Proteins of blood plasma from wild-type mice given a control AAV vector [1-280 of 841]

EDTA plasma was prepared from trunk blood of 12-month-old male wild-type mice that had received, at 4 months of age, an AAV9 vector expressing only GFP from a muscle-specific promoter. They serve as the reference group for a study of muscle-targeted cathepsin B overexpression. Plasma was digested directly without removing abundant proteins.

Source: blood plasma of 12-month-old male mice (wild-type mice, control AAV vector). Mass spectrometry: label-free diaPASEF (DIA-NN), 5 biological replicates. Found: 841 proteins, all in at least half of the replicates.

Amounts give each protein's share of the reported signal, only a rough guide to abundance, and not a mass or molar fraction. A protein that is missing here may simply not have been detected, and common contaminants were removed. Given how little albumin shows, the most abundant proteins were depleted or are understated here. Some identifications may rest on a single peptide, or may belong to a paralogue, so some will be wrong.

gene	protein_name	amount (%)	found_in
Serpina1d	Alpha-1-antitrypsin 1-4	7.1	5/5
Tf	Serotransferrin	5.4	5/5
Serpina3k	Serine protease inhibitor A3K	4.2	5/5
Kng1	Kininogen-1	3.7	5/5
Ces1c	Carboxylesterase 1C	3.6	5/5
Serpina1a	Alpha-1-antitrypsin 1-1	3.2	5/5
Mug1	Murinoglobulin-1	3.1	5/5
Pzp	Pregnancy zone protein	3.1	5/5
Apoa4	Apolipoprotein A-IV	3	5/5
Apoa1	Apolipoprotein A-I	2.6	5/5
Ahsg	Alpha-2-HS-glycoprotein	2.2	5/5
Alb	Albumin	2.1	5/5
Plg	Plasminogen	2.1	5/5
Hbb-b1	Hemoglobin subunit beta-1	1.8	5/5
C3	Complement C3	1.8	5/5
Hba	Hemoglobin subunit alpha	1.7	5/5
Hpx	Hemopexin	1.7	5/5
Fetub	Fetuin-B	1.3	5/5
Serpina3n	Serine protease inhibitor A3N	1.1	5/5
Fn1	Fibronectin	1.1	5/5
Serpina1e	Alpha-1-antitrypsin 1-5	1	5/5
Serpina6	Corticosteroid-binding globulin	0.99	5/5
Itih2	Inter-alpha-trypsin inhibitor heavy chain H2	0.97	5/5
Clu	Clusterin	0.94	5/5
Serpina1b	Alpha-1-antitrypsin 1-2	0.9	5/5
Gc	Vitamin D-binding protein	0.89	5/5
A2m	Alpha-2-macroglobulin-P	0.86	5/5
F2	Prothrombin	0.77	5/5
Fga	Fibrinogen alpha chain	0.77	5/5
B2m	Beta-2-microglobulin	0.77	5/5
Cfb	Complement factor B	0.77	5/5
Itih4	Inter alpha-trypsin inhibitor, heavy chain 4	0.75	5/5
H2-Q10	H-2 class I histocompatibility antigen, Q10 alpha chain	0.74	5/5
Gsn	Gelsolin	0.72	5/5
Cp	Ceruloplasmin	0.71	5/5
Hp	Haptoglobin	0.65	5/5
Ighm	Immunoglobulin heavy constant mu	0.64	5/5
Ttr	Transthyretin	0.62	5/5
Apoc1	Apolipoprotein C-I	0.6	5/5
Pon1	Serum paraoxonase/arylesterase 1	0.59	5/5
Afm	Afamin	0.57	5/5
Hbb-b2	Hemoglobin subunit beta-2	0.56	5/5
Apoh	Beta-2-glycoprotein 1	0.56	5/5
Serpind1	Heparin cofactor 2	0.55	5/5
Azgp1	Zinc-alpha-2-glycoprotein	0.54	5/5
Gpld1	Phosphatidylinositol-glycan-specific phospholipase D	0.53	5/5
Klkb1	Plasma kallikrein	0.53	5/5
Fgb	Fibrinogen beta chain	0.52	5/5
Cpn2	Carboxypeptidase N subunit 2	0.51	5/5
Fgg	Fibrinogen gamma chain	0.48	5/5
Itih1	Inter-alpha-trypsin inhibitor heavy chain H1	0.48	5/5
Serping1	Plasma protease C1 inhibitor	0.46	5/5
Serpinc1	Antithrombin-III	0.45	5/5
Cpn1	Carboxypeptidase N catalytic chain	0.44	5/5
Vtn	Vitronectin	0.44	5/5
Igkc	Immunoglobulin kappa constant	0.43	5/5
Hrg	Histidine-rich glycoprotein	0.41	5/5
Ambp	Protein AMBP	0.4	5/5
Cfh	Complement factor H	0.4	5/5
C5	Complement C5	0.39	5/5
C8b	Complement component C8 beta chain	0.39	5/5
Il1rap	Interleukin-1 receptor accessory protein	0.37	5/5
Lifr	Leukemia inhibitory factor receptor	0.36	5/5
Inhca	Inhibitor of carbonic anhydrase	0.36	5/5
F10	Coagulation factor X	0.34	5/5
Apoe	Apolipoprotein E	0.34	5/5
Serpinf2	Alpha-2-antiplasmin	0.32	5/5
Apoa2	Apolipoprotein A-II	0.31	5/5
Cfi	Complement factor I	0.3	5/5
Actb/Actg1	Actin, cytoplasmic 1	0.3	5/5
Serpina3m	Serine protease inhibitor A3M	0.29	5/5
Cpb2	Carboxypeptidase B2	0.29	5/5
Apoc3	Apolipoprotein C-III	0.29	5/5
Myl1	Myosin light chain 1/3, skeletal muscle isoform	0.29	5/5
Apom	Apolipoprotein M	0.28	5/5
C9	Complement component C9	0.26	5/5
Atp5po	ATP synthase peripheral stalk subunit OSCP, mitochondrial	0.26	5/5
C8a	Complement component C8 alpha chain	0.25	5/5
Itih3	Inter-alpha-trypsin inhibitor heavy chain H3	0.23	5/5
Myh4	Myosin-4	0.23	5/5
P03987	Ig gamma-3 chain C region	0.23	5/5
Gpx3	Glutathione peroxidase 3	0.22	5/5
Saa4	Serum amyloid A-4 protein	0.21	5/5
Apob	Apolipoprotein B-100	0.21	5/5
Agt	Angiotensinogen	0.2	5/5
Lcat	Phosphatidylcholine-sterol acyltransferase	0.2	5/5
Mbl2	Mannose-binding protein C	0.19	5/5
Lum	Lumican	0.18	5/5
F12	Coagulation factor XII	0.18	5/5
P01728	Immunoglobulin lambda variable 2	0.17	5/5
Ckm	Creatine kinase M-type	0.16	5/5
Selenop	Selenoprotein P	0.16	5/5
Serpinf1	Pigment epithelium-derived factor	0.15	5/5
Pglyrp2	N-acetylmuramoyl-L-alanine amidase	0.14	5/5
C1qb	Complement C1q subcomponent subunit B	0.14	5/5
Orm1	Alpha-1-acid glycoprotein 1	0.14	5/5
C8g	Complement component C8 gamma chain	0.14	5/5
Ecm1	Extracellular matrix protein 1	0.12	5/5
Ces1	Liver carboxylesterase 1	0.12	5/5
Masp2	Mannan-binding lectin serine protease 2	0.12	5/5
Igfals	Insulin-like growth factor-binding protein complex acid labile subunit	0.11	5/5
Pvalb	Parvalbumin alpha	0.11	5/5
Cd5l	CD5 antigen-like	0.11	5/5
Crp	C-reactive protein	0.11	5/5
Abcb9	ABC-type oligopeptide transporter ABCB9	0.11	3/5
Serpina10	Protein Z-dependent protease inhibitor	0.11	5/5
Aldoa	Fructose-bisphosphate aldolase A	0.11	5/5
Apoc2	Apolipoprotein C-II	0.1	5/5
Cpq	Carboxypeptidase Q	0.1	5/5
Atp11a	Phospholipid-transporting ATPase IH	0.1	5/5
Apoc4	Apolipoprotein C-IV	0.098	5/5
Thbs1	Thrombospondin-1	0.096	5/5
Fcn1	Ficolin-1	0.092	5/5
Pf4	Platelet factor 4	0.091	5/5
C1s1	Complement C1s-1 subcomponent	0.09	5/5
Mbl1	Mannose-binding protein A	0.088	5/5
P06330	Ig heavy chain V region AC38 205.12	0.088	5/5
P01680	Ig kappa chain V-IV region S107B	0.086	5/5
Gp1ba	Platelet glycoprotein Ib alpha chain	0.084	5/5
Habp2	Factor VII-activating protease	0.084	5/5
Gapdh	Glyceraldehyde-3-phosphate dehydrogenase	0.083	5/5
Ces2e	Pyrethroid hydrolase Ces2e	0.083	5/5
C4bpa	C4b-binding protein	0.079	5/5
Slc15a2	Solute carrier family 15 member 2	0.078	5/5
Ifnar2	Interferon alpha/beta receptor 2	0.077	5/5
F5	Coagulation factor V	0.077	5/5
Fbln1	Fibulin-1	0.075	5/5
C1qa	Complement C1q subcomponent subunit A	0.074	5/5
Pkm	Pyruvate kinase PKM	0.074	5/5
Masp1	Mannan-binding lectin serine protease 1	0.071	5/5
Hgfac	Hepatocyte growth factor activator serine protease	0.068	5/5
Proz	Vitamin K-dependent protein Z	0.067	5/5
C1ra	Complement C1r-A subcomponent	0.066	5/5
P01723	Ig lambda-1 chain V region	0.063	5/5
Ighg/Ighg2a	Ig gamma-2A chain C region, A allele	0.063	5/5
C2	Complement C2	0.062	5/5
Bche	Cholinesterase	0.061	5/5
Eno3	Beta-enolase	0.06	5/5
Ppp1r13b	Apoptosis-stimulating of p53 protein 1	0.06	5/5
Ca3	Carbonic anhydrase 3	0.06	5/5
Qsox1	Sulfhydryl oxidase 1	0.06	5/5
C4b	Complement C4-B	0.058	5/5
C1qc	Complement C1q subcomponent subunit C	0.058	5/5
Csf1r	Macrophage colony-stimulating factor 1 receptor	0.057	5/5
Ighg2b	Immunoglobulin heavy constant gamma 2B	0.057	5/5
Amy2a5	Pancreatic alpha-amylase 2a5	0.055	5/5
Bnip1	Vesicle transport protein SEC20	0.054	5/5
Prdx2	Peroxiredoxin-2	0.054	5/5
Pltp	Phospholipid transfer protein	0.054	5/5
Amy1	Alpha-amylase 1	0.054	5/5
Apod	Apolipoprotein D	0.053	5/5
Myh8	Myosin-8	0.05	5/5
P01671	Ig kappa chain V-III region PC 7175	0.05	5/5
F9	Coagulation factor IX	0.05	5/5
Proc	Vitamin K-dependent protein C	0.049	5/5
Orm2	Alpha-1-acid glycoprotein 2	0.048	5/5
Spp2	Secreted phosphoprotein 24	0.047	3/5
P01806	Ig heavy chain V region 441	0.046	5/5
Abcb6	ATP-binding cassette sub-family B member 6	0.045	4/5
Psap	Prosaposin	0.045	5/5
P01631	Ig kappa chain V-II region 26-10	0.044	5/5
Igkv12-41	Immunoglobulin kappa chain variable 12-41	0.044	5/5
Saa1	Serum amyloid A-1 protein	0.043	5/5
Ubb/Ubc/Rps27a/…	Polyubiquitin-B	0.042	5/5
Idh1	Isocitrate dehydrogenase [NADP] cytoplasmic	0.041	5/5
Igkv6-17	Immunoglobulin kappa chain variable 6-17	0.041	5/5
Ca1	Carbonic anhydrase 1	0.041	5/5
Ighv1-72	Ig heavy chain V region 1-72	0.04	5/5
Tfrc	Transferrin receptor protein 1	0.04	5/5
Pros1	Vitamin K-dependent protein S	0.039	5/5
Ldha	L-lactate dehydrogenase A chain	0.039	5/5
Sod3	Extracellular superoxide dismutase [Cu-Zn]	0.039	5/5
Ak1	Adenylate kinase isoenzyme 1	0.038	5/5
F13b	Coagulation factor XIII B chain	0.038	5/5
Mb	Myoglobin	0.038	5/5
Cfp	Properdin	0.038	5/5
Fabp4	Fatty acid-binding protein, adipocyte	0.037	5/5
Pigr	Polymeric immunoglobulin receptor	0.036	5/5
Clec3b	Tetranectin	0.036	5/5
Vcam1	Vascular cell adhesion protein 1	0.035	5/5
Tnni2	Troponin I, fast skeletal muscle	0.034	5/5
Cst3	Cystatin-C	0.034	5/5
Erap1	Endoplasmic reticulum aminopeptidase 1	0.034	5/5
Postn	Periostin	0.034	5/5
Pygm	Glycogen phosphorylase, muscle form	0.033	5/5
P01801	Ig heavy chain V-III region J606	0.031	5/5
Pfkm	ATP-dependent 6-phosphofructokinase, muscle type	0.031	5/5
Adipoq	Adiponectin	0.031	5/5
Apcs	Serum amyloid P-component	0.031	5/5
Tcn2	Transcobalamin-2	0.031	5/5
Mup3	Major urinary protein 3	0.03	5/5
Jchain	Immunoglobulin J chain	0.03	5/5
Blvrb	Flavin reductase (NADPH)	0.03	5/5
Myl11	Myosin regulatory light chain 11	0.03	5/5
Eef1a1	Elongation factor 1-alpha 1	0.03	5/5
Serpina7	Thyroxine-binding globulin	0.029	5/5
Iglc2	Ig lambda-2 chain C region	0.029	5/5
Ppia	Peptidyl-prolyl cis-trans isomerase A	0.029	5/5
Ctsb	Cathepsin B	0.028	5/5
Tpi1	Triosephosphate isomerase	0.028	5/5
Fabp1	Fatty acid-binding protein, liver	0.028	5/5
P01786	Ig heavy chain V region MOPC 47A	0.028	5/5
Col1a1	Collagen alpha-1(I) chain	0.028	5/5
Psmb4	Proteasome subunit beta type-4	0.027	5/5
Colec11	Collectin-11	0.027	5/5
Ctrb1	Chymotrypsinogen B	0.027	5/5
F13a1	Coagulation factor XIII A chain	0.027	5/5
Mdh1	Malate dehydrogenase, cytoplasmic	0.027	5/5
Ace	Angiotensin-converting enzyme	0.027	5/5
Fah	Fumarylacetoacetase	0.026	5/5
Tpm3	Tropomyosin alpha-3 chain	0.026	5/5
Igfbp3	Insulin-like growth factor-binding protein 3	0.026	5/5
Me1	NADP-dependent malic enzyme	0.026	5/5
Pgk1	Phosphoglycerate kinase 1	0.026	5/5
Plxna3	Plexin-A3	0.025	5/5
P04940	Ig kappa chain V-VI region NQ2-17.4.1	0.024	5/5
Igkv5-48	Immunoglobulin kappa variable 5-48	0.024	5/5
Tpm2	Tropomyosin beta chain	0.024	5/5
P01636	Ig kappa chain V-V region MOPC 149	0.024	5/5
Pcolce	Procollagen C-endopeptidase enhancer 1	0.023	5/5
P01644	Ig kappa chain V-V region HP R16.7	0.023	5/5
Cfl1	Cofilin-1	0.023	5/5
Thbs4	Thrombospondin-4	0.023	5/5
Psma7	Proteasome subunit alpha type-7	0.022	5/5
Slc25a5	ADP/ATP translocase 2	0.022	5/5
P18524	Ig heavy chain V region RF	0.022	5/5
Sparcl1	SPARC-like protein 1	0.022	5/5
Crip1	Cysteine-rich protein 1	0.022	5/5
Btd	Biotinidase	0.022	5/5
Apof	Apolipoprotein F	0.022	5/5
P18528	Ig heavy chain V region 6.96	0.022	5/5
Atp2a1	Sarcoplasmic/endoplasmic reticulum calcium ATPase 1	0.021	5/5
Ighg1	Ig gamma-1 chain C region secreted form	0.021	5/5
Man1a1	Mannosyl-oligosaccharide 1,2-alpha-mannosidase IA	0.021	5/5
F7	Coagulation factor VII	0.021	5/5
Hspa5	Endoplasmic reticulum chaperone BiP	0.02	5/5
Cyb5r3	NADH-cytochrome b5 reductase 3	0.02	5/5
Eef1a2	Elongation factor 1-alpha 2	0.02	5/5
Man2b1	Lysosomal alpha-mannosidase	0.02	5/5
Pcyox1	Prenylcysteine oxidase 1	0.019	5/5
Hspa8	Heat shock cognate 71 kDa protein	0.019	5/5
Prdx6	Peroxiredoxin-6	0.019	5/5
Ca2	Carbonic anhydrase 2	0.019	5/5
Psma5	Proteasome subunit alpha type-5	0.019	5/5
H2-K1	H-2 class I histocompatibility antigen, K-B alpha chain	0.019	5/5
Ces2a	Pyrethroid hydrolase Ces2a	0.019	5/5
Lipc	Hepatic triacylglycerol lipase	0.019	5/5
Mst1	Hepatocyte growth factor-like protein	0.019	5/5
Mup2	Major urinary protein 2	0.019	5/5
Igkv7-33	Ig kappa chain V-I region S107A	0.019	5/5
Psma4	Proteasome subunit alpha type-4	0.018	5/5
Prdx1	Peroxiredoxin-1	0.018	5/5
Pgam2	Phosphoglycerate mutase 2	0.018	5/5
Aldob	Fructose-bisphosphate aldolase B	0.018	5/5
Pi16	Peptidase inhibitor 16	0.017	5/5
Gstp1	Glutathione S-transferase P 1	0.017	5/5
P01878	Ig alpha chain C region	0.017	5/5
Adgrf5	Adhesion G protein-coupled receptor F5	0.017	5/5
P01638	Ig kappa chain V-V region L6	0.016	5/5
Psma1	Proteasome subunit alpha type-1	0.016	5/5
Cela1	Chymotrypsin-like elastase family member 1	0.016	5/5
Oaf	Out at first protein homolog	0.016	5/5
Ywhaz	14-3-3 protein zeta/delta	0.015	5/5
Igkv9-120	Immunoglobulin kappa chain variable 9-120	0.015	5/5
Inmt	Indolethylamine N-methyltransferase	0.015	5/5
Ctse	Cathepsin E	0.015	5/5
Ncam1	Neural cell adhesion molecule 1	0.015	5/5
Lbp	Lipopolysaccharide-binding protein	0.015	5/5
Ldhb	L-lactate dehydrogenase B chain	0.015	5/5
Cel	Bile salt-activated lipase	0.015	3/5
L1cam	Neural cell adhesion molecule L1	0.015	5/5
Flt4	Vascular endothelial growth factor receptor 3	0.014	5/5
Icam1	Intercellular adhesion molecule 1	0.014	5/5
Cdh5	Cadherin-5	0.014	5/5
P01660	Ig kappa chain V-III region PC 3741/TEPC 111	0.014	5/5
Ctla2a	Protein CTLA-2-alpha	0.013	5/5
Pfn1	Profilin-1	0.013	5/5
Gstm1	Glutathione S-transferase Mu 1	0.013	5/5
Gpi	Glucose-6-phosphate isomerase	0.013	5/5
Rbp4	Retinol-binding protein 4	0.013	5/5

Protease inhibitors of the serpin family, transferrin, kininogen, apolipoproteins, complement and fibrinogen dominate, as is typical for mouse plasma; carboxylesterase 1C and the alpha-1-antitrypsin isoforms are mouse-specific abundant plasma proteins. Haemoglobin chains ranking high point to some red-cell lysis during collection. Intracellular proteins such as parvalbumin and proteasome subunits appear only at low levels and likely come from tissue leakage.